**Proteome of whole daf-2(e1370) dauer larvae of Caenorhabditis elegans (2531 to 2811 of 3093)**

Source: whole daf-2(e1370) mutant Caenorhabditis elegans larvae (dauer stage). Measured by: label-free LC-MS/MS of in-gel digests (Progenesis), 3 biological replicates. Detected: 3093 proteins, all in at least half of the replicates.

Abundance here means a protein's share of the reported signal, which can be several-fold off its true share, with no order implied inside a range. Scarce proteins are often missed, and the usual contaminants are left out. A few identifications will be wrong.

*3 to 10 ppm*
arid-1 (AT-rich interactive domain-containing protein arid-1)
B0361.3 (Uncharacterized protein B0361.3)
C01F1.1 (Transcription initiation factor IIF subunit alpha)
C30H6.9 (Altered inheritance of mitochondria protein 36, mitochondrial)
CELE_F25H9.6 (Flavoprotein domain-containing protein)
CELE_F35D11.5 (Cytochrome c oxidase assembly factor 3)
CELE_F58A6.1 (Delta(3,5)-Delta(2,4)-dienoyl-CoA isomerase, mitochondrial)
CELE_T22B11.4 (Protein kinase domain-containing protein)
CELE_T22C1.6 (Transport and Golgi organization protein 1 homolog)
CELE_W03F9.10 (PSP proline-rich domain-containing protein)
CELE_Y38C1AA.14 (Cytochrome Oxidase Assembly subunits)
CELE_ZK973.11 (Thioredoxin domain-containing protein)
cex-1 (Calexcitin-1)
cup-2 (Derlin-1)
gpx-6 (Glutathione peroxidase)
hid-1 (HID-1)
lem-2 (LEM protein 2)
lron-7 (ELRR (Extracellular Leucine-Rich Repeat) ONly)
mcu-1 (Calcium uniporter protein, mitochondrial)
mmaa-1 (Methylmalonic aciduria type A homolog, mitochondrial)
mrpl-11 (Large ribosomal subunit protein uL11m)
mrpl-38 (Mitochondrial Ribosomal Protein, Large)
nck-1 (NCK (Non-Catalytic region of tyrosine Kinase) adaptor protein family)
nmat-2 (Nicotinamide/nicotinic acid mononucleotide adenylyltransferase 2)
nrd-1 (NRD (Yeast Nuclear pre-mRNA Down-regulation) homolog)
rpb-10 (DNA-directed RNA polymerases I, II, and III subunit RPABC5)
tdp-1 (Tar DNA-binding protein homolog 1)
tsp-9 (Tetraspanin)
unc-115 (Actin-binding lim zn-finger protein limatin involved in axon guidance)
wapl-1 (Wings apart-like protein homolog 1)

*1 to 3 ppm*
abhd-12 (ABHydrolase Domain containing homolog)
acs-3 (Fatty Acid CoA Synthetase family)
acsd-1 (2-amino-3-carboxymuconate-6-semialdehyde decarboxylase)
adbp-1 (Adr-2-binding protein 1)
aex-6 (small monomeric GTPase)
apd-3 (AdaPtin, Delta chain (Clathrin associated complex))
B0035.15 (Uncharacterized protein B0035.15)
B0205.8 (TFG domain-containing protein)
B0207.6 (GPN-loop GTPase 2)
B0310.1 (Uncharacterized protein B0310.1)
bcat-1 (Branched-chain-amino-acid aminotransferase, cytosolic)
C01B10.9 (Bis(5'-adenosyl)-triphosphatase)
C01C10.2 (Uncharacterized protein)
C06E7.88 (Secreted protein)
C08B11.9 (Uncharacterized protein C08B11.9)
C15H9.4 (Transmembrane and coiled-coil domains protein 2)
C16A3.4 (C2H2-type domain-containing protein)
C18B2.4 (GRAM domain-containing protein)
C23H3.2 (DUF3810 domain-containing protein)
C23H4.7 (Carboxylic ester hydrolase)
C25F9.4 (SNF2 N-terminal domain-containing protein)
C34B2.5 (TPR_REGION domain-containing protein)
C35D10.1 (ER membrane protein complex subunit 7 homolog)
C35D10.5 (Ubiquinol-cytochrome c chaperone domain-containing protein)
C53H9.2 (Uncharacterized protein)
cah-5 (Putative carbonic anhydrase 5)
ceeh-1 (Epoxide hydrolase 1)
CELE_cTel55X.1 (Androgen-induced gene 1 protein)
CELE_F09C3.2 (Phosphoglycolate phosphatase)
CELE_F13B9.1 (Protein transport protein sec16)
CELE_F13H10.8 (Small subunit of serine palmitoyltransferase)
CELE_F16H6.10 (FTH domain-containing protein)
CELE_F17A9.5 (NADH:flavin oxidoreductase/NADH oxidase N-terminal domain-containing protein)
CELE_F17H10.2 (Transmembrane protein)
CELE_F27C1.2 (Copper transport protein)
CELE_F46G10.1 (BTB domain-containing protein)
CELE_F47B8.8 (Aminopeptidase N-like N-terminal domain-containing protein)
CELE_F53B1.4 (dTDP-D-glucose 4,6-dehydratase)
CELE_F53E10.1 (MOSC domain-containing protein)
CELE_F53F4.13 (Minor capsid protein)
CELE_F56A8.9 (CAB39 protein)
CELE_F57F4.2 (Filaggrin-2-like)
CELE_F58F9.3 (Restriction endonuclease)
CELE_H06H21.8 (CHK kinase-like domain-containing protein)
CELE_H11E01.3 (Uncharacterized protein)
CELE_H14E04.2 (Winged helix-turn-helix domain-containing protein)
CELE_JC8.2 (WD_REPEATS_REGION domain-containing protein)
CELE_K02F2.5 (Conserved secreted protein)
CELE_K03H9.3 (Uncharacterized protein)
CELE_K05C4.5 (WD_REPEATS_REGION domain-containing protein)
CELE_K09A9.6 (Aspartyl/asparaginy/proline hydroxylase domain-containing protein)
CELE_K09H11.1 (Acyl-CoA dehydrogenase family member 11)
CELE_M01F1.8 (Lipoprotein)
CELE_M01G5.3 (Transmembrane protein 120 homolog)
CELE_R09F10.1 (Papain family cysteine protease)
CELE_T02B5.1 (Carboxylic ester hydrolase)
CELE_T04A8.6 (RRM domain-containing protein)
CELE_T12B3.4 (MOB kinase activator-like 3)
CELE_T13G4.4 (Hcy-binding domain-containing protein)
CELE_T20G5.9 (Partner of Y14 and mago)
CELE_T24A6.20 (YitH/HolE acetyltransferase (GNAT) domain-containing protein)
CELE_T24B8.7 (Ubiquitin carboxyl-terminal hydrolase)
CELE_T28B4.1 (F-box domain-containing protein)
CELE_W10G11.19 (DUF4105 domain-containing protein)
CELE_Y105E8B.9 (Beta-glucuronidase)
CELE_Y16B4A.2 (Carboxypeptidase)
CELE_Y47A7.1 (TPR_REGION domain-containing protein)
CELE_Y47H9C.7 (Translation initiation factor eIF2B subunit beta)
CELE_Y50D7A.10 (ADF-H domain-containing protein)
CELE_Y54F10AR.2 (Mitochondrial genome maintenance exonuclease 1)
CELE_Y55F3AM.3 (RRM domain-containing protein)
CELE_Y55F3BR.1 (ATP-dependent RNA helicase DDX1)
CELE_Y57A10A.27 (Armadillo repeat-containing protein 4)
CELE_Y57G11C.43 (Protein KTI12 homolog)
CELE_Y62E10A.13 (Phosphoserine phosphatase)
CELE_Y62E10A.20 (Tim44-like domain-containing protein)
CELE_Y71F9B.9 (3-hydroxyacyl-CoA dehydrogenase)
CELE_Y77E11A.7 (SET domain-containing protein)
CELE_Y82E9BR.18 (Nuclear export mediator factor NEMF)
CELE_Y92H12A.4 (SOSS complex subunit A homolog)
CELE_Y97E10AR.6 (BSD domain-containing protein)
CELE_Y9C9A.16 (Sulfide:quinone oxidoreductase, mitochondrial)
CELE_ZC477.3 (Coiled-coil domain-containing protein 51)
CELE_ZK185.3 (Glycine N-acyltransferase-like protein)
CELE_ZK822.2 (SXP/RAL-2 family protein Ani s 5-like cation-binding domain-containing protein)
CELE_ZK858.7 (tRNA (adenine(58)-N(1))-methyltransferase non-catalytic subunit TRM6)
cerk-1 (Ceramide kinase 1)
cgp-1 (GTP-binding protein cgp-1)
chd-3 (Chromodomain-helicase-DNA-binding protein 3 homolog)
chil-24 (CHItinase-Like)
cht-4 (CHiTinase)
cka-2 (Choline kinase A2)
clpp-1 (ATP-dependent Clp protease proteolytic subunit 1, mitochondrial)
cmk-1 (Calcium/calmodulin-dependent protein kinase type 1)
cogc-1 (Conserved oligomeric Golgi complex subunit 1)
cogc-3 (Conserved Oligomeric Golgi (COG) Component)
cpsf-1 (Cleavage and Polyadenylation Specificity Factor)
cri-1 (Conserved Regulator of Innate immunity)
crml-1 (CARMIL (Capping, ARp2/3, Myosin I Linker protein) homolog)
cuc-1 (CU (Copper) Chaperonin)
cutc-1 (Copper homeostasis protein cutC homolog)
cyp-25a2 (CYtochrome P450 family)
daf-12 (Nuclear hormone receptor family member daf-12)
dao-5 (Nucleolar protein dao-5)
dcap-2 (m7GpppN-mRNA hydrolase dcap-2)
ddi-1 (Protein DDI1 homolog 1)
dhs-11 (DeHydrogenases, Short chain)
dhs-24 (DeHydrogenases, Short chain)
dhs-29 (DeHydrogenases, Short chain)
dhs-31 (DeHydrogenases, Short chain)
disl-2 (DIS3-like exonuclease 2)
dnj-20 (DnaJ homolog dnj-20)
dnj-27 (DNaJ domain (Prokaryotic heat shock protein))
dut-1 (DeoxyUTPase)
E02H1.5 (Uncharacterized protein E02H1.5)
E02H1.6 (Adenylate kinase isoenzyme 6 homolog)
eat-16 (RGS domain-containing protein)
ech-3 (Enoyl-CoA Hydratase)
ech-8 (Enoyl-CoA Hydratase)
efhd-1 (EF HanD calcium binding protein)
egal-1 (Egalitarian protein homolog)
egl-10 (Uncharacterized protein)
elpc-1 (Elongator complex protein 1)
elpc-4 (Elongator complex protein 4)
erd-2.2 (ER lumen protein-retaining receptor erd-2.2)
ero-1 (Endoplasmic Reticulum Oxidase)
esyt-2 (Extended SYnapTotagmin homolog)
exos-3 (EXOSome (Multiexonuclease complex) component)
exos-7 (EXOSome (Multiexonuclease complex) component)
F10C2.4 (DNA polymerase delta catalytic subunit)
F12F6.7 (Probable DNA polymerase delta small subunit)
F21D5.5 (Uncharacterized protein F21D5.5)
F36G3.2 (Uncharacterized protein F36G3.2)
F56F10.1 (Putative serine protease F56F10.1)
F59B2.3 (N-acetylglucosamine-6-phosphate deacetylase)
farl-11 (FAR (Factor ARrest) Like)
fdps-1 (Farnesyl DiPhosphate Synthetase)
fem-2 (Protein phosphatase fem-2)
fis-2 (S. cerevisiae FIS1-related)
flad-1 (FLavin Adenine Dinucleotide synthetase)
gad-1 (Gastrulation defective protein 1)
gcsh-1 (Glycine Cleavage System H protein)
gcy-28 (Receptor-type guanylate cyclase gcy-28)
gei-15 (GEX Interacting protein)
gex-2 (Cytoplasmic FMR1-interacting protein homolog)
gldi-11 (SURF6 homolog gldi-11)
golg-2 (GOLGi associated coiled-coil protein homolog)
gst-38 (Glutathione S-Transferase)
gyg-2 (GlYcoGenin like)
herc-1 (HECT and RCC domain E3 ubiquitin ligase)
hmg-12 (High mobility group protein hmg-12)
hmp-2 (HuMPback (Dorsal lumps))
hum-8 (Heavy chain, Unconventional Myosin)
iars-2 (Isoleucyl Amino-acyl tRNA Synthetase)
inx-15 (Innexin)
kvs-5 (BTB domain-containing protein)
let-413 (Protein Scribble homolog let-413)
let-858 (Pre-mRNA-splicing factor CWC22 homolog)
lin-24 (CABIT domain-containing protein)
lnp-1 (Endoplasmic reticulum junction formation protein lunapark-1)
lsm-1 (LSM Sm-like protein)
mac-1 (Protein mac-1)
mcm-5 (DNA replication licensing factor mcm-5)
mct-3 (MonoCarboxylate Transporter family)
mdt-15 (Mediator of RNA polymerase II transcription subunit 15)
mlc-4 (Myosin regulatory light chain)
mlt-8 (Uncharacterized protein)
mms-19 (Yeast MMS related)
mog-4 (Probable pre-mRNA-splicing factor ATP-dependent RNA helicase mog-4)
mrp-2 (ABC-type glutathione-S-conjugate transporter)
mrpl-16 (Mitochondrial Ribosomal Protein, Large)
mrpl-17 (Mitochondrial Ribosomal Protein, Large)
mrpl-18 (Large ribosomal subunit protein uL18m)
mrpl-22 (Mitochondrial Ribosomal Protein, Large)
mrpl-23 (Large ribosomal subunit protein uL23m)
mrpl-40 (Mitochondrial Ribosomal Protein, Large)
mrpl-45 (Large ribosomal subunit protein mL45)
mrpl-47 (Mitochondrial Ribosomal Protein, Large)
mrps-21 (Mitochondrial Ribosomal Protein, Small)
mrps-30 (Mitochondrial Ribosomal Protein, Small)
mrps-35 (Mitochondrial Ribosomal Protein, Small)
mrps-5 (Small ribosomal subunit protein uS5m)
mtm-3 (Phosphatidylinositol-3,5-bisphosphate 3-phosphatase MTMR3)
mup-4 (Transmembrane matrix receptor MUP-4)
nas-28 (Zinc metalloproteinase nas-28)
nasp-2 (NASP (Human Nuclear Autoantigenic Sperm Protein) homolog)
ncam-1 (NCAM (Neural cell adhesion molecule) homolog)
npp-1 (Nuclear Pore complex Protein)
npp-23 (Nuclear Pore complex Protein)
npp-5 (Nuclear pore complex protein 5)
nuaf-3 (NADH:Ubiquinone oxidoreductase Assembly Factor)
nucb-1 (NUCleoBindin homolog)
ost-1 (SPARC)
panl-3 (PAN2-PAN3 deadenylation complex subunit PAN3)
par-6 (Partitioning defective protein 6)
pix-1 (PIX (PAK (P21-activated kinase) Interacting eXchange factor) homolog)
pkc-2 (Protein kinase C)
pkn-1 (Protein Kinase N (PKN) homolog)
pld-1 (PhosphoLipase D)
pmp-4 (Peroxisomal Membrane Protein related)
pnk-4 (PaNtothenate Kinase)
ppfr-4 (Serine/threonine-protein phosphatase 4 regulatory subunit ppfr-4)
ppk-1 (PIP Kinase)
praf-3 (Prenylated Rab Acceptor 1 domain Family)
prmt-5 (Protein arginine N-methyltransferase 5)
prmt-7 (Protein arginine N-methyltransferase 7)
pro-3 (Protein SDA1 homolog)
prp-17 (Yeast PRP (Splicing factor) related)
R05G6.4 (Nitric oxide synthase-interacting protein homolog)
rab-10 (Ras-related protein Rab-10)
rbg-1 (Rab3 GTPase-activating protein catalytic subunit)
rcan-1 (Calcipressin-like protein)
rep-1 (Rab proteins geranylgeranyltransferase component A 1)
rer-1 (Protein RER1 homolog)
rpc-1 (DNA-directed RNA polymerase subunit)
rpoa-2 (DNA-directed RNA polymerase I subunit RPA2 homolog)
scd-1 (Suppressor of Constitutive Dauer formation)
scl-1 (SCP-Like extracellular protein)
sec-6 (Exocyst complex component 3)
seld-1 (Probable selenide, water dikinase)
sfa-1 (SF1 protein)
sipa-1 (SIPA (Vertebrate Signal-Induced Proliferation-Associated) homolog)
skih-2 (SKI (Yeast SuperKIller) Helicase homolog)
smg-3 (Suppressor with Morphological effect on Genitalia)
smrd-1 (SWI/SNF-related matrix-associated actin-dependent regulator of chromatin subfamily A containing DEAD/H box 1 homolog)
snb-2 (SyNaptoBrevin related)
snr-7 (Probable small nuclear ribonucleoprotein G)
spp-5 (SaPosin-like Protein family)
stc-1 (STCH (Truncated HSP) family)
swsn-7 (SWI/SNF chromatin remodeling complex subunit swsn-7)
T19C3.5 (Uncharacterized protein T19C3.5)
tba-8 (Tubulin alpha-8 chain)
top-1 (DNA topoisomerase 1)
trpp-4 (TRansport Protein Particle)
tsr-1 (Transporter of SR proteins)
ttc-36 (Tetratricopeptide repeat protein 36)
ttr-33 (Transthyretin-like protein 33)
ubr-5 (UBR E3 ubiquitin ligase homolog)
ubxn-4 (UBX domain-containing protein 4)
ugt-50 (Putative UDP-glucuronosyltransferase ugt-50)
usip-1 (U6 snRNA-specific terminal uridylyltransferase)
usp-39 (Ubiquitin Specific Protease)
vacl-14 (VAC (Yeast VACuole morphology)-Like)
ver-3 (Tyrosine-protein kinase receptor ver-3)
vha-20 (Vacuolar H ATPase)
vps-33.1 (Vacuolar protein sorting-associated protein 33A)
wdfy-3 (WD40 and FYVE domain protein)
wrk-1 (Wrapper/Rega-1/Klingon homolog)
Y18D10A.9 (Probable cytosolic iron-sulfur protein assembly protein CIAO1 homolog)
ZK1236.5 (Uncharacterized protein ZK1236.5)
ZK643.6 (Uncharacterized protein ZK643.6)